**Loxhd1, Lipoxygenase homology domain-containing protein 1 in Mus musculus**

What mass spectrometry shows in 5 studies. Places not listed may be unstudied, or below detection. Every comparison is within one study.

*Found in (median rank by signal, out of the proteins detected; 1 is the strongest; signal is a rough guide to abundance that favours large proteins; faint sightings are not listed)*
cortical GFP-negative cells — #370 of 3900 (2 studies, 58 to 680)
pelvis — #1900 of 6100 (1 study)
forearm bone — #2100 of 6400 (1 study)
femur — #2500 of 6200 (1 study)
calvaria — #2400 of 4600 (1 study)

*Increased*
subcutaneous white adipose tissue of adult male C57BL/6 mice | high-fat diet vs control diet | 2.6-fold (n=6)

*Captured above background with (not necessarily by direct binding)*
antibody-guided proximity-labeling pull-downs from mouse RAW264.7 macrophage cells | SSBP1 antibody vs PABPC1 antibody | 4.4-fold (n=3)

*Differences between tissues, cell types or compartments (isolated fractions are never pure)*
Mus musculus | GFP-positive interneurons vs GFP-negative cells, both from sham mice | 2.8-fold lower (n=6)